Blood plasma proteome of unexposed Japanese medaka (Oryzias latipes, Hd-rR strain)

Blood was drawn from the caudal vessels of adult Japanese medaka kept in clean water, and the plasma was pooled from four males and four females. These fish served as the unexposed controls in a short-term exposure study on humic acid, the brown organic matter common in natural surface waters.

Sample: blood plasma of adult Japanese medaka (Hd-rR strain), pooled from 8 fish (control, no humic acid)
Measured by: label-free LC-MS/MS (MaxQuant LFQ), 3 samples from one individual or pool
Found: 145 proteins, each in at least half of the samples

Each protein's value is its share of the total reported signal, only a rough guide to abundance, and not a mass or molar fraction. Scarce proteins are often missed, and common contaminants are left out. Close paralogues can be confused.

Apolipoprotein A-Ib (LOC101169721): 27%; Apolipoprotein A-II (LOC101163028): 11%; Complement component C3-1 (LOC110015899): 11%; Phosvitin (ol-vit1): 10%; Serotransferrin (tf): 5.8%; Phosvitin (vit-6): 3.9%; C1q domain-containing protein (LOC105357179): 2.4%; Apolipoprotein A-IV a (LOC101161439): 2%; Phosvitin (LOC101161140): 1.6%; Zona pellucida sperm-binding protein 4 (LOC100049432): 1.2%; SERPIN domain-containing protein (LOC101158815): 1.2%; Zona pellucida sperm-binding protein 3 (1-sf): 1.1%; Kininogen (LOC101173293): 1%; Hemopexin (hpx): 1%; Ependymin-like 1 (LOC101174703): 0.93%; Alpha-2-macroglobulin-like (LOC101159604): 0.86%; Complement component C9 (c9): 0.86%; Fibrinopeptide A (fga): 0.81%; Zona pellucida sperm-binding protein 4 (LOC100049191): 0.81%; Anaphylatoxin-like domain-containing protein (c5): 0.72%; Complement C4B (Chido/Rodgers blood group) (c4b): 0.69%; Fetuin B (LOC101173833): 0.67%; Si:ch211-165i18.2 (LOC101168896): 0.65%; Vitelline membrane outer layer 1 homolog a (LOC101164001): 0.63%; Fibrinogen beta chain (fgb): 0.59%; Complement component C3-2 (c3-2): 0.54%; Hemopexin (wap65-like): 0.51%.
Tributyltin-binding protein type 1 (tbt-bp1): 0.5%; Fibrinogen C-terminal domain-containing protein (fgg): 0.45%; Apple domain-containing protein (LOC101167304): 0.42%; Bf/C2 protein (Bf/C2): 0.39%; Apolipoprotein Eb (LOC101161673): 0.37%; Hephaestin (LOC101171566): 0.36%; trypsin (habp2): 0.34%; Vitellogenin domain-containing protein (LOC101158990): 0.31%; Parvalbumin (LOC101166553): 0.28%; Nucleoside diphosphate kinase B (LOC101161287): 0.27%; Apolipoprotein C-I (LOC101162068): 0.25%; Alpha-2-macroglobulin bait region domain-containing protein (LOC101159842): 0.24%; Ig-like domain-containing protein (H2L522): 0.21%; Phosvitin (LOC101159180): 0.19%; Prothrombin (LOC101170246): 0.17%; Fibronectin (LOC101159085): 0.17%; Vitellogenin domain-containing protein (LOC101173135): 0.16%; Ig-like domain-containing protein (A0A3B3I1K7): 0.16%; Complement factor I (cfi): 0.15%; Sushi domain-containing protein (LOC101157887): 0.15%; Apple domain-containing protein (LOC101167055): 0.15%; Parvalbumin (LOC105353532): 0.13%; Heme-binding protein 3 (hebp3): 0.12%; Apolipoprotein A-IV (LOC101161170): 0.11%; Chitinase (LOC101163739): 0.11%; Parvalbumin (LOC101173896): 0.11%; Kallikrein like protein (olklklp): 0.11%.
Tribytltin binding protein type2 (LOC101169047): 0.11%; Sushi domain-containing protein (LOC105357676): 0.11%; Ependymin-like 1 (LOC101174464): 0.1%; C1q domain-containing protein (LOC101159074): 0.094%; SERPIN domain-containing protein (LOC101156256): 0.091%; Serpin peptidase inhibitor, clade G (C1 inhibitor), member 1 (LOC101169766): 0.09%; Fructose-bisphosphate aldolase (aldoa): 0.085%; CN hydrolase domain-containing protein (A0A3B3H524): 0.083%; LAM_G_DOMAIN domain-containing protein (shbg): 0.082%; Uncharacterized protein (cfp): 0.081%; Apolipoprotein M (A0A3B3HNG2): 0.08%; Complement component c3b, tandem duplicate 1 (LOC101170893): 0.074%; Complement C4B (Chido/Rodgers blood group) (LOC110016646): 0.073%; NTR domain-containing protein (H2M6Q1): 0.069%; Complement component C7 (LOC101174608): 0.061%; CN hydrolase domain-containing protein (LOC101173953): 0.058%; Lipocln_cytosolic_FA-bd_dom domain-containing protein (LOC101166755): 0.056%; Alpha-2-HS-glycoprotein 2 (LOC101168652): 0.055%; Lipocln_cytosolic_FA-bd_dom domain-containing protein (rbp4): 0.052%; Superoxide dismutase (sod3): 0.051%; Ectonucleotide pyrophosphatase/phosphodiesterase 2 (LOC101164324): 0.051%; Complement component 8 subunit beta (c8b): 0.05%; Creatine kinase (LOC101166239): 0.049%; TGc domain-containing protein (f13a1): 0.044%; Complement component 6, duplicate 2 (c6): 0.043%; Cholesteryl ester transfer protein (cetp): 0.042%; Angiotensin 1-10 (agt): 0.04%.
Carboxylic ester hydrolase (LOC101159009): 0.037%; Ependymin-like 1 (LOC101174227): 0.036%; SERPIN domain-containing protein (serpina10): 0.036%; Apolipoprotein A-IV a (LOC101161189): 0.036%; Glyceraldehyde-3-phosphate dehydrogenase (gapdh): 0.035%; NTR domain-containing protein (H2N0V5): 0.034%; Peptidase S1 domain-containing protein (LOC101170257): 0.033%; MACPF domain-containing protein (C8A): 0.033%; Alpha-type globin (Gb): 0.032%; Ig-like domain-containing protein (A0A3B3HR02): 0.031%; Complement component C7 (c7): 0.028%; Ig-like domain-containing protein (A0A3B3I445): 0.027%; Hemoglobin embryonic subunit alpha (LOC101174997): 0.027%; Lipocln_cytosolic_FA-bd_dom domain-containing protein (c8g): 0.026%; Apolipoprotein M (A0A3B3HAM1): 0.025%; SERPIN domain-containing protein (serpind1): 0.022%; Inter-alpha-trypsin inhibitor heavy chain H3 (itih3): 0.022%; Inter-alpha-trypsin inhibitor heavy chain 2 (itih2): 0.022%; Cystatin fetuin-B-type domain-containing protein (LOC101163240): 0.021%; Anaphylatoxin-like domain-containing protein (H2MVB4): 0.019%; Ig-like domain-containing protein (A0A3B3IC32): 0.019%; Fibrinogen C-terminal domain-containing protein (LOC101169418): 0.019%; Apolipoprotein H (APOH): 0.019%; M20_dimer domain-containing protein (LOC101170951): 0.018%; Sushi domain containing 2 (LOC101166401): 0.017%; C1q domain-containing protein (LOC101161146): 0.016%; Apolipoprotein C-IV (A0A3B3HTX5): 0.015%.
Adenylate kinase isoenzyme 1 (ak1): 0.015%; Antithrombin-III (serpinc1): 0.015%; Complement component 1, r subcomponent (H2MAB2): 0.014%; Ig-like domain-containing protein (A0A3B3I680): 0.014%; Vitellogenin domain-containing protein (LOC101156458): 0.013%; Ig-like domain-containing protein (LOC101156714): 0.013%; Apolipoprotein Ea (LOC101166399): 0.013%; Triosephosphate isomerase (tpi1): 0.013%; 2-phospho-D-glycerate hydro-lyase (eno1): 0.013%; LRRCT domain-containing protein (cpn2): 0.012%; C1q domain-containing protein (LOC101164560): 0.012%; Protein LEG1 homolog (c24h6orf58): 0.012%; Macrophage stimulating 1 (LOC101168450): 0.011%; Alpha-1-microglobulin (A0A3B3H3M2): 0.0096%; Apolipoprotein M (H2LER6): 0.0094%; Sulfhydryl oxidase (qsox1): 0.0093%; 40S ribosomal protein S27a (rps27a): 0.0091%; Uncharacterized protein (TPM1): 0.0084%; Thiopurine S-methyltransferase (tpmt): 0.0082%; Poly(U)-specific endoribonuclease (LOC101164801): 0.0078%; Phosphatidylcholine-sterol acyltransferase (lcat): 0.0069%; L-lactate dehydrogenase (LOC101163391): 0.0067%; Actin, cytoplasmic 1 (actb): 0.0066%; Vitellogenin domain-containing protein (H2MBB3): 0.0062%; Complement component 1, s subcomponent (H2MAD0): 0.006%; Ig-like domain-containing protein (A0A3B3HNN4): 0.006%; LRRCT domain-containing protein (H2MBJ4): 0.0058%.
Coagulation factor X (A0A3B3HRX9): 0.0057%; Olfactomedin-like domain-containing protein (LOC101170909): 0.0055%; Lipocln_cytosolic_FA-bd_dom domain-containing protein (lcn2): 0.0054%; Coagulation factor VII (LOC101155013): 0.0053%; Olfactomedin-like domain-containing protein (LOC101170656): 0.005%, seen in 2 of 3; Apolipoprotein M (LOC101169638): 0.0046%, seen in 2 of 3; LRRNT domain-containing protein (igfals): 0.0045%; Glutathione peroxidase (LOC101160642): 0.0044%; Proteoglycan 4b (LOC101171901): 0.004%; Vitamin K-dependent protein C (proc): 0.0035%, seen in 2 of 3.

Apolipoproteins, complement components, transferrin, hemopexin and fibrinogen chains lead the list, as expected for vertebrate plasma. Vitellogenin-derived phosvitins and zona pellucida proteins are also prominent; the liver makes these egg-yolk and egg-envelope precursors, and they circulate in the blood of mature females in the pool. Parvalbumin is a muscle protein and probably entered the plasma by leakage or during caudal blood sampling. The three replicates are technical repeats of a single pooled sample, so they do not capture variation between fish.